RagC-D (GH16429p), Drosophila melanogaster

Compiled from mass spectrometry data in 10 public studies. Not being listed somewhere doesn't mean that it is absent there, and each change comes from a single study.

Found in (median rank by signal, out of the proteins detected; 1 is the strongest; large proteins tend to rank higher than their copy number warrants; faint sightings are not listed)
• midgut | no. 910 of 1900 (2 studies, 690 to 1100)
• prepupa | no. 2900 of 6900 (1 study)
• S2R+ cells | no. 2400 of 4200 (1 study)
• larva | no. 2700 of 5100 (2 studies, 2400 to 3000)
• head | no. 3000 of 5300 (3 studies, 1400 to 3600)

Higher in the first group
• indirect flight muscles of adult Drosophila melanogaster | salm knockdown vs wild type | 1.8× (n=2)

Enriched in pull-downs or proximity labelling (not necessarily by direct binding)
• streptavidin pull-downs of biotinylated proteins from flies with pan-neuronal expression of TurboID-Rab2 | active TurboID-Rab2 Q65L vs inactive TurboID-Rab2 S20N | 18× (n=4)